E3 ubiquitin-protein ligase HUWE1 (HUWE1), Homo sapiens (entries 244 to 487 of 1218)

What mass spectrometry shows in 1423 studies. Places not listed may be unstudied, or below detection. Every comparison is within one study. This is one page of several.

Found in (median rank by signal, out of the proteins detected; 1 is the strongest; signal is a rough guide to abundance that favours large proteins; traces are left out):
BJ-5ta cells | no. 610 of 6400 (1 study)
hESC-derived organoids | no. 640 of 7200 (1 study)
pancreatic islets | no. 520 of 4700 (3 studies, 440 to 1200)
DAOY cells | no. 590 of 5900 (2 studies, 470 to 710)
pancreatic duct-like organoids | no. 560 of 5200 (2 studies, 540 to 570)
ALL-SIL cells | no. 450 of 3300 (1 study)
PSN1 cells | no. 730 of 8900 (1 study)
bronchial epithelial cells (Homo sapiens with Severe acute respiratory syndrome coronavirus 2) | no. 570 of 5400 (1 study)
Calu-3 cells (Homo sapiens with Severe acute respiratory syndrome coronavirus 2) | no. 670 of 7400 (4 studies, 88 to 1200)
kidney cortex | no. 440 of 3100 (3 studies, 220 to 1600)
MFM223 and MDA-MB-231 cells | no. 650 of 6900 (1 study)
NB1 cells | no. 720 of 8300 (2 studies, 41 to 1400)
myoblasts (Homo sapiens with Zika virus) | no. 450 of 3300 (1 study)
A549 cells (Homo sapiens with Severe acute respiratory syndrome coronavirus 2) | no. 500 of 4100 (4 studies, 170 to 1300)
N/TERT keratinocytes | no. 550 of 4700 (1 study)
Caco-2 cells | no. 580 of 5200 (5 studies, 340 to 1700)
iPSC-derived cortical neurons | no. 610 of 5500 (2 studies, 57 to 1200)
lymphoma cell lines | no. 790 of 9100 (1 study)
U251 cells | no. 610 of 5400 (3 studies, 280 to 1500)
MDA-MB-231 cells | no. 540 of 4300 (38 studies, middle half 220 to 1000)
NCM460 cells | no. 310 of 1300 (1 study)
HPB-ALL cells | no. 480 of 3200 (1 study)
acute myeloid leukemia cells | no. 550 of 4300 (1 study)
PNT1A cells | no. 610 of 5300 (1 study)
H4 neuroglioma cells | no. 490 of 3500 (1 study)
stem cell-derived cardiomyocyte aggregates | no. 530 of 4000 (1 study)
SK-N-BE(2) cells (Homo sapiens with Human alphaherpesvirus 3) | no. 640 of 5600 (1 study)
HEK293T cells | no. 600 of 4900 (49 studies, middle half 380 to 1100)
DKFZ-BT40 cells | no. 650 of 5600 (1 study)
reticulocytes | no. 290 of 1200 (1 study)
induced pluripotent stem cells | no. 720 of 7000 (20 studies, middle half 320 to 980)
PL45 cells | no. 430 of 2500 (1 study)
PC-3 and PC-3M cells | no. 440 of 2600 (1 study)
A431/CCKBR cells | no. 520 of 3500 (1 study)
liver spheroids | no. 670 of 5900 (1 study)
RPE1 cells | no. 540 of 3800 (4 studies, 340 to 760)
ERα-CALUX cells | no. 610 of 4700 (1 study)
DLD-1 cells | no. 550 of 3800 (9 studies, middle half 310 to 660)
bone marrow stromal stem cells | no. 540 of 3700 (1 study)
ovarian carcinoma | no. 590 of 4400 (1 study)
HFF-1 cells (Homo sapiens with Human betaherpesvirus 5) | no. 630 of 5100 (1 study)
MCF7-TR cells | no. 320 of 1300 (1 study)
Ishikawa cells | no. 670 of 5400 (2 studies, 350 to 980)
U2OS cells | no. 630 of 4800 (20 studies, middle half 270 to 1200)
blood | no. 530 of 3400 (1 study)
SK-N-SH cells (Homo sapiens with Severe acute respiratory syndrome coronavirus 2) | no. 620 of 4600 (1 study)
SW1463 cells | no. 850 of 8600 (1 study)
PEER cells | no. 530 of 3400 (1 study)
MD55A3 cells | no. 810 of 7700 (1 study)
blood platelets | no. 520 of 3200 (3 studies, 170 to 640)
HPNE cells | no. 650 of 4900 (1 study)
Burkitt lymphoma tumor | no. 640 of 4900 (1 study)
ChiPS4 cells | no. 580 of 3900 (1 study)
A375 cells | no. 700 of 5600 (16 studies, middle half 400 to 1100)
SUIT-2 cells | no. 440 of 2300 (2 studies, 420 to 470)
prostate tumor xenograft | no. 360 of 1500 (1 study)
T47D cells | no. 610 of 4300 (8 studies, middle half 100 to 1000)
ACH-3P cells | no. 480 of 2600 (1 study)
paraganglioma | no. 550 of 3500 (1 study)
P12-ICHIKAWA cells | no. 540 of 3300 (1 study)
HAP1 cells | no. 790 of 7000 (12 studies, middle half 270 to 1400)
melanoma | no. 810 of 7300 (3 studies, 390 to 2100)
Caco-2 cells (Homo sapiens with Severe acute respiratory syndrome coronavirus 2) | no. 680 of 5100 (4 studies, 180 to 1200)
myoblasts | no. 490 of 2700 (2 studies, 470 to 510)
bone marrow reticulocytes | no. 400 of 1700 (1 study)
follicular fluid | no. 300 of 980 (1 study)
gastric cancer cell lines | no. 830 of 7500 (1 study)
RMG-1 cells | no. 480 of 2500 (1 study)
triple-negative breast cancer cells | no. 460 of 2300 (1 study)
LOUCY cells | no. 580 of 3600 (1 study)
right atrium | no. 700 of 5200 (2 studies, 330 to 1100)
Expi293F cells | no. 560 of 3400 (1 study)
induced neurons | no. 740 of 5900 (5 studies, 270 to 1100)
skin fibroblasts | no. 630 of 4100 (9 studies, middle half 490 to 1200)
Merkel cell carcinoma xenograft tumor (Homo sapiens with Mus musculus) | no. 1000 of 11000 (1 study)
SK-BR-3 cells | no. 730 of 5600 (3 studies, 74 to 980)
iPSC-derived podocytes | no. 580 of 3400 (1 study)
KARPAS-45 cells | no. 570 of 3400 (1 study)
foreskin fibroblasts | no. 540 of 3000 (3 studies, 120 to 970)
A1847 cells | no. 660 of 4400 (1 study)
kidney tubules | no. 700 of 5000 (1 study)
HaCaT cells | no. 570 of 3200 (8 studies, middle half 410 to 730)
CD4+CCR6+ T cells | no. 710 of 5000 (1 study)
umbilical vein endothelial cells | no. 740 of 5400 (5 studies, 550 to 2100)
H292 cells | no. 410 of 1700 (1 study)
valve interstitial cells | no. 880 of 7600 (1 study)
SGBS preadipocytes | no. 520 of 2600 (1 study)
CCRF-CEM cells | no. 620 of 3600 (1 study)
HEK293 cells | no. 770 of 5700 (50 studies, middle half 470 to 1200)
MCF-7 cells | no. 680 of 4400 (34 studies, middle half 270 to 1400)
OKF6/TERT1 cells | no. 660 of 4100 (1 study)
MOLT-16 cells | no. 600 of 3400 (1 study)
peripheral blood leukemia cells | no. 780 of 5600 (3 studies, 760 to 840)
NB4 cells | no. 730 of 4900 (2 studies, 520 to 940)
HBEC3-KT cells | no. 710 of 4600 (1 study)
dental pulp stem cells | no. 690 of 4400 (1 study)
epithelial cells | no. 560 of 2900 (1 study)
peripheral blood leukocytes | no. 670 of 4100 (1 study)
HFE cells | no. 430 of 1700 (1 study)
trophectoderm stem cells | no. 580 of 3000 (1 study)
Hs 766T cells | no. 520 of 2400 (2 studies, 460 to 580)
NUGC cells | no. 500 of 2200 (1 study)
WPMY-1 cells | no. 590 of 3100 (1 study)
Calu-3 cells | no. 920 of 7400 (2 studies, 620 to 1200)
H226 cells | no. 600 of 3100 (1 study)
MKN cells | no. 510 of 2200 (1 study)
Capan-2 cells | no. 530 of 2400 (3 studies, 510 to 650)
hippocampus | no. 700 of 4200 (3 studies, 260 to 1000)
HEK293 Flp-In cells | no. 990 of 8400 (1 study)
THP-1 macrophages | no. 750 of 4800 (9 studies, middle half 510 to 1100)
OSU-CLL cells | no. 320 of 840 (1 study)
cancer-associated fibroblasts | no. 890 of 6700 (2 studies, 270 to 1500)
UMRC-2 cells | no. 540 of 2400 (1 study)
pancreatic stroma | no. 800 of 5300 (1 study)
tumor pericytes | no. 820 of 5600 (1 study)
LNCaP cells | no. 780 of 5000 (8 studies, middle half 340 to 940)
Huh7 cells (Homo sapiens with Severe acute respiratory syndrome coronavirus 2) | no. 850 of 5900 (2 studies, 470 to 1200)
CHLA-266 cells | no. 580 of 2700 (1 study)
bone marrow mesenchymal progenitor cells | no. 660 of 3500 (1 study)
WM239A cells | no. 950 of 7200 (1 study)
HSB-2 cells | no. 640 of 3300 (1 study)
prostate cancer cells | no. 1000 of 8400 (2 studies, 600 to 1400)
A375R cells | no. 840 of 5600 (1 study)
HUVEC | no. 870 of 6000 (7 studies, 520 to 1500)
CD34+ bone marrow cells | no. 720 of 4100 (1 study)
platelets | no. 650 of 3300 (6 studies, 530 to 2000)
MRC-5 cells | no. 780 of 4700 (2 studies, 150 to 1400)
cortical plate | no. 580 of 2600 (1 study)
A-498 cells | no. 830 of 5300 (2 studies, 280 to 1400)
skin tumor | no. 920 of 6500 (1 study)
peripheral blood AML blasts | no. 860 of 5500 (1 study)
LX-2 cells | no. 990 of 7300 (2 studies, 780 to 1200)
colon | no. 760 of 4400 (7 studies, 180 to 1600)
KCNR cells | no. 1100 of 8700 (1 study)
mature monocyte-derived dendritic cells (Homo sapiens with human herpesvirus 2) | no. 720 of 3800 (1 study)
SNU-387 cells | no. 930 of 6300 (2 studies, 420 to 1400)
ARPE-19 cells | no. 950 of 6600 (2 studies, 230 to 1700)
brainstem organoids | no. 650 of 3000 (1 study)
iPSC-derived cardiomyocyte differentiation culture | no. 780 of 4400 (1 study)
colon submucosa/wall | no. 650 of 3000 (1 study)
LNCaP-abl cells | no. 520 of 1900 (1 study)
iPSC-derived neurons | no. 980 of 6800 (6 studies, 300 to 1500)
TIG-3 cells | no. 980 of 6700 (1 study)
HCT116 cells | no. 880 of 5400 (32 studies, middle half 620 to 1300)
DU145 cells | no. 950 of 6200 (2 studies, 540 to 1300)
trophoblast stem cells | no. 870 of 5200 (2 studies, 210 to 1500)
HEK293T cells (Homo sapiens with Human immunodeficiency virus 1) | no. 340 of 800 (1 study)
trophectoderm-like cells | no. 1100 of 8600 (1 study)
lung tumor | no. 830 of 4700 (5 studies, 120 to 2700)
RCC4 cells | no. 960 of 6300 (1 study)
QBI-293 cells | no. 1000 of 7000 (1 study)
CFPAC-1 cells | no. 570 of 2200 (2 studies, 530 to 610)
cerebral organoids | no. 920 of 5700 (8 studies, middle half 660 to 1200)
MAST109 cells | no. 1100 of 8700 (1 study)
red blood cells | no. 350 of 840 (3 studies, 320 to 510)
Panc-1 cells | no. 920 of 5600 (8 studies, middle half 500 to 1100)
epidermis | no. 590 of 2300 (3 studies, 150 to 920)
aortic endothelial cells | no. 970 of 6100 (2 studies, 620 to 1300)
SCC61 cells | no. 720 of 3300 (1 study)
BJ fibroblasts | no. 620 of 2500 (1 study)
metastatic tumor | no. 570 of 2100 (1 study)
SK-HEP-1 cells | no. 760 of 3600 (1 study)
MEG-01 cells | no. 1100 of 7300 (2 studies, 420 to 1700)
iPSC-derived midbrain progenitor cells | no. 1000 of 6700 (1 study)
colorectal tumor | no. 800 of 4000 (5 studies, 580 to 2300)
meningioma | no. 500 of 1600 (2 studies, 380 to 630)
skeletal muscle | no. 680 of 2900 (8 studies, middle half 550 to 1000)
NT2 cells | no. 990 of 6100 (2 studies, 750 to 1200)
SF188 cells | no. 670 of 2800 (1 study)
skeletal muscle fibers | no. 610 of 2300 (4 studies, 220 to 1100)
Jurkat cells | no. 980 of 5900 (18 studies, middle half 600 to 1400)
tear fluid | no. 710 of 3100 (4 studies, 470 to 1800)
pancreas | no. 860 of 4500 (5 studies, 700 to 1400)
skeletal muscle myotubes | no. 750 of 3400 (2 studies, 59 to 1400)
HCA2 fibroblasts | no. 570 of 2000 (1 study)
MDA-MB-435 cells | no. 580 of 2000 (1 study)
T-REx-293 cells | no. 1100 of 7100 (2 studies, 440 to 1700)
AC16 cells (Homo sapiens with Severe acute respiratory syndrome coronavirus 2) | no. 860 of 4400 (1 study)
Huh7 cells | no. 1100 of 7000 (12 studies, middle half 510 to 2500)
MM.1S cells | no. 980 of 5600 (8 studies, middle half 510 to 1700)
spleen | no. 750 of 3200 (1 study)
MOLM-13 cells | no. 920 of 4800 (4 studies, 300 to 1900)
HSMM-C3 cells | no. 850 of 4100 (1 study)
naive T cells | no. 980 of 5400 (1 study)
NIH:OVCAR-3 cells | no. 930 of 4900 (1 study)
SUP-T1 cells | no. 740 of 3100 (1 study)
memory T cells | no. 990 of 5500 (1 study)
colorectal cancer organoids | no. 910 of 4600 (4 studies, 180 to 1600)
RD cells | no. 1200 of 7700 (2 studies, 700 to 1700)
NCI-H1650 cells | no. 780 of 3300 (1 study)
HPAF-II cells | no. 830 of 3800 (2 studies, 650 to 1000)
THP-1 cells | no. 920 of 4600 (18 studies, middle half 570 to 1300)
SW1710 cells | no. 680 of 2500 (1 study)
blood outgrowth endothelial cells | no. 1200 of 8300 (1 study)
small intestine epithelium | no. 400 of 890 (1 study)
Huh7 xenograft tumor (Homo sapiens with Mus musculus) | no. 900 of 4400 (1 study)
HepAD38 cells | no. 900 of 4400 (1 study)
HBLAK cells | no. 670 of 2400 (1 study)
Mast97 cells | no. 1300 of 8700 (1 study)
HEK293T cells (Homo sapiens with Human immunodeficiency virus 2) | no. 390 of 820 (1 study)
cortical neurons | no. 640 of 2200 (1 study)
monocyte-derived mature dendritic cells | no. 850 of 3900 (1 study)
MV4-11 cells | no. 1100 of 6300 (6 studies, 310 to 1600)
brain endothelial cells | no. 1300 of 8500 (1 study)
frontal lobe | no. 750 of 3000 (1 study)
MO3.13 cells | no. 780 of 3200 (1 study)
SEM cells | no. 1200 of 8100 (1 study)
colon mucosa | no. 850 of 3700 (4 studies, 720 to 1000)
RPTEC/TERT1 cells | no. 800 of 3300 (2 studies, 700 to 900)
neural stem cells | no. 1300 of 8400 (2 studies, 980 to 1600)
patient-derived tumoroids | no. 1100 of 6600 (1 study)
left atrium | no. 1000 of 5300 (1 study)
MKN45 cells | no. 690 of 2400 (1 study)
lung endothelial cells | no. 1300 of 8500 (1 study)
SW48 cells | no. 820 of 3400 (1 study)
HPAC cells | no. 690 of 2400 (3 studies, 390 to 820)
ventricular zone | no. 720 of 2600 (1 study)
pelvis bone marrow | no. 1000 of 5500 (1 study)
epidermal keratinocytes | no. 820 of 3400 (2 studies, 620 to 1000)
Huh-7 Lunet cells | no. 730 of 2700 (1 study)
HT-29 cells | no. 1200 of 7100 (6 studies, 130 to 3000)
HEK293T cells (Homo sapiens with Severe acute respiratory syndrome coronavirus 2) | no. 1000 of 5200 (1 study)
LPS141 cells | no. 1200 of 6600 (1 study)
kidney endothelial cells | no. 1300 of 8500 (1 study)
cardiac fibroblasts | no. 700 of 2400 (1 study)
glioblastoma cells | no. 1000 of 5000 (6 studies, 100 to 1300)
glioblastoma tumor | no. 800 of 3100 (1 study)
proximal tubular epithelial cells | no. 1100 of 6400 (1 study)
SK-N-BE(2) cells | no. 1200 of 6600 (2 studies, 540 to 1800)
AsPC-1 cells | no. 910 of 4000 (3 studies, 620 to 1300)
SH-SY5Y cells | no. 1200 of 7100 (15 studies, middle half 520 to 1500)
articular chondrocytes | no. 1200 of 7200 (1 study)
AML blasts | no. 1100 of 5800 (2 studies, 820 to 1400)
cerebral cortex | no. 980 of 4600 (6 studies, 580 to 1900)
KM12 cells | no. 1100 of 5500 (2 studies, 640 to 1500)
bone marrow mesenchymal stromal cells | no. 1000 of 4800 (2 studies, 470 to 1500)
MCF10A cells | no. 980 of 4500 (10 studies, middle half 760 to 1200)
HFE145 cells | no. 710 of 2400 (1 study)
bronchial epithelial cells | no. 890 of 3700 (3 studies, 530 to 1600)
retina | no. 940 of 4100 (2 studies, 640 to 1200)
vertebra bone marrow | no. 1100 of 5400 (1 study)
iPSC-derived microglia | no. 1200 of 6500 (3 studies, 350 to 1600)
HFF cells infected with parasites (Toxoplasma gondii with Homo sapiens) | no. 940 of 4000 (1 study)
pancreatic cancer cells | no. 1200 of 6300 (3 studies, 920 to 1900)